orf19.14096 – Signal recognition particle subunit SRP68 in Candida albicans [Q5ADN7]

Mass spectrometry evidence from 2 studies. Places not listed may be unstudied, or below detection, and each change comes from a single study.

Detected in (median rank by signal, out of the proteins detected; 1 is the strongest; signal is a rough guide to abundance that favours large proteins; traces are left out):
• cultured cells [no. 1100 of 3300 (1 study)]
• bone marrow-derived macrophages (Mus musculus with Candida albicans) [no. 3700 of 9300 (1 study)]

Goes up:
• Spider medium vs YNB minimal medium, in Candida albicans SC5314 cells: 1.5x (n=4)